**Saccharomyces cerevisiae GVP36 (Protein GVP36)**

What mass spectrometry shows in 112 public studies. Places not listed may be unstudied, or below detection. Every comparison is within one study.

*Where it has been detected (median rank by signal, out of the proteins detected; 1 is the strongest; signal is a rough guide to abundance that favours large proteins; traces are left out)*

colonies — no. 200 of 2500 (1 study)
meiotic cells — no. 220 of 2600 (1 study)
cultured cells — no. 290 of 2800 (97 studies, middle half 230 to 350)
yeast bread (Triticum aestivum with Saccharomyces cerevisiae) — no. 940 of 1400 (1 study)

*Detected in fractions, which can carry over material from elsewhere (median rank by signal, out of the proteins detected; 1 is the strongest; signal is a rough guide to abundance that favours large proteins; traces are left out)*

cultured cells, size-exclusion fraction 5 (high molecular weight) — no. 71 of 610 (1 study)
cultured cells, size-exclusion fraction 6 (high molecular weight) — no. 84 of 580 (1 study)
cultured cells, 78,000 g pellet — no. 220 of 2800 (1 study)
cultured cells, insoluble fraction — no. 220 of 3000 (2 studies, 190 to 260)
cultured cells, 24,000 g pellet — no. 250 of 3400 (1 study)
cultured cells, 12,000 g pellet — no. 300 of 3600 (1 study)
cultured cells, crude membranes — no. 320 of 3500 (1 study)
cultured cells, soluble fraction — no. 320 of 2700 (3 studies, 190 to 470)
cultured cells, monosome fraction F1 — no. 200 of 1000 (1 study)
cultured cells, cytosol — no. 320 of 2600 (1 study)
cultured cells, mitochondria — no. 380 of 3000 (3 studies, 280 to 400)
cultured cells, polysome fraction F2 (disomes) — no. 230 of 920 (1 study)
cultured cells, 1,000 g pellet — no. 480 of 3900 (1 study)
cultured cells, 6,000 g pellet — no. 490 of 4000 (1 study)
cultured cells, polysome fraction F4 — no. 230 of 810 (1 study)
cultured cells, polysome fraction F3 — no. 240 of 840 (1 study)
cultured cells, 3,000 g pellet — no. 550 of 3900 (1 study)
cultured cells, vacuoles — no. 490 of 2000 (1 study)
cultured cells, nucleus — no. 740 of 3400 (2 studies, 590 to 890)

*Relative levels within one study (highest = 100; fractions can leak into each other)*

fractions of cultured cells: whole 100, crude membranes 82, ER membranes, Rtn1 immunoisolation 27, carbonate-washed membranes 25
fractions of cultured cells: 100 kDa filter retentate 100, 50 kDa filter retentate 24, 30 kDa filter retentate 11
fractions of cultured cells: 78,000 g pellet 100, 24,000 g pellet 80, 12,000 g pellet 71, cytosol 66, down to 3,000 g pellet 49

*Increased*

nitrogen limitation (C/N 50) vs carbon limitation [Saccharomyces cerevisiae chemostat cultures at dilution rate 0.2 per hour]: 2.1-fold (n=2)
nitrogen limitation (C/N 115) vs carbon limitation [Saccharomyces cerevisiae chemostat cultures at dilution rate 0.2 per hour]: 2.5-fold (n=2)
Zeocin vs untreated, in wild-type cells [chromatin fraction of alpha-factor G1-arrested Saccharomyces cerevisiae cells]: 1.3-fold (n=3)
ethanol vs glucose as carbon source, wild type [Saccharomyces cerevisiae cells]: 1.5-fold (n=4)
37 °C vs 23 °C in wild type [mitochondria isolated from Saccharomyces cerevisiae YPH499 cells]: 1.5-fold (n=4)

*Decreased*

42 °C for 30 min then recovery at 25 °C vs 25 °C [soluble fraction of Saccharomyces cerevisiae cultures]: 1.6-fold (n=3)
0.45 mM H2O2 (15 min) vs untreated, monosome fraction [sucrose gradient fractions of formaldehyde-crosslinked cytoplasmic extracts from Saccharomyces cerevisiae BY4741 cells]: 1.5-fold (n=4)

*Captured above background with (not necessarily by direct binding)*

V5-Pdr3 pull-down vs untagged control, both under import stress [anti-V5 pull-downs of V5-Pdr3 from W303 yeast cells vs anti-V5 pull-downs from W303 yeast cells (no V5 tag control)]: 2.8-fold (n=2)

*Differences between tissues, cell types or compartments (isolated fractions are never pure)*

Elo3-isolated ER membranes vs whole cell lysate [Saccharomyces cerevisiae cells expressing Elo3 bait grown in SCD complete medium]: 6.9-fold lower (n=3)
Rtn1-isolated ER membranes vs whole cell lysate [Saccharomyces cerevisiae cells expressing Rtn1 bait grown in SCD complete medium]: 6.8-fold lower (n=3)

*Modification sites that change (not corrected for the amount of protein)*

S114 phosphorylation (P40531): rapamycin for 1 h vs untreated, in npr1 deletion cells [Saccharomyces cerevisiae cells grown in synthetic dextrose complete medium]: 2-fold lower (n=3)
S114 phosphorylation (P40531): nitrogen starvation vs exponential growth, wild type [Saccharomyces cerevisiae wild-type cells grown in synthetic dextrose complete medium]: 2.2-fold lower (n=6)
S116 phosphorylation (P40531): rapamycin for 1 h vs untreated, in npr1 deletion cells [Saccharomyces cerevisiae cells grown in synthetic dextrose complete medium]: 1.5-fold lower (n=3)
S145 phosphorylation (P40531): nitrogen starvation vs exponential growth, wild type [Saccharomyces cerevisiae wild-type cells grown in synthetic dextrose complete medium]: 5.2-fold lower (n=6)
S145 phosphorylation (P40531): starvation vs exponential growth [Saccharomyces cerevisiae BY4741 cells]: 4.6-fold higher (n=2)
S2 phosphorylation (P40531): rapamycin for 1 h vs untreated, in npr1 deletion cells [Saccharomyces cerevisiae cells grown in synthetic dextrose complete medium]: 2.8-fold lower (n=3)
S2 phosphorylation (P40531): nitrogen starvation vs exponential growth, wild type [Saccharomyces cerevisiae wild-type cells grown in synthetic dextrose complete medium]: 3.4-fold lower (n=6)
S20 phosphorylation (P40531): rapamycin for 1 h vs untreated, in npr1 deletion cells [Saccharomyces cerevisiae cells grown in synthetic dextrose complete medium]: 4.2-fold lower (n=3)
S20 phosphorylation (P40531): nitrogen starvation vs exponential growth, wild type [Saccharomyces cerevisiae wild-type cells grown in synthetic dextrose complete medium]: 7.3-fold lower (n=6)
S34 phosphorylation (P40531): nitrogen starvation vs exponential growth, wild type [Saccharomyces cerevisiae wild-type cells grown in synthetic dextrose complete medium]: 1.5-fold lower (n=6)
S9 phosphorylation (P40531): nitrogen starvation vs exponential growth, wild type [Saccharomyces cerevisiae wild-type cells grown in synthetic dextrose complete medium]: 4.5-fold lower (n=6)